# Liver fatty acids in male C57BL/6J mice after early-life oral TCDF exposure versus vehicle

Young male C57BL/6J mice were given 2,3,7,8-tetrachlorodibenzofuran (TCDF) orally for five days, at 24 µg/kg per day. Controls received the vehicle alone. TCDF is a persistent dioxin-like pollutant and a potent ligand of the aryl hydrocarbon receptor (AHR), a transcription factor that controls xenobiotic metabolism and also affects the gut microbiota. Liver lipids were extracted and a targeted panel of fatty acids was measured by gas chromatography–mass spectrometry.

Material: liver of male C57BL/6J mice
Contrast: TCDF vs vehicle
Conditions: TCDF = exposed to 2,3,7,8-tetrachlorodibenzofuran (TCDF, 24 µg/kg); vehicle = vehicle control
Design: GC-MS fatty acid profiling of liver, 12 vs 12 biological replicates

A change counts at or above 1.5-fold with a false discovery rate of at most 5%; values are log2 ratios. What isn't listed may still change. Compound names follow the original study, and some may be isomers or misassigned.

Of 11 compounds compared, 2 were higher and none lower in “TCDF” than in “vehicle”.

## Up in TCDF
metabolite,log2 fold change,same direction in,q
FA 22:0,+0.7,12/12,0.001
Arachidic acid,+0.6,12/12,0.0007

Fatty acids that rose include the long-chain saturated arachidic acid (20:0) and the very-long-chain saturated behenic acid (22:0). The panel is small, so this cannot show wider shifts in hepatic lipid metabolism.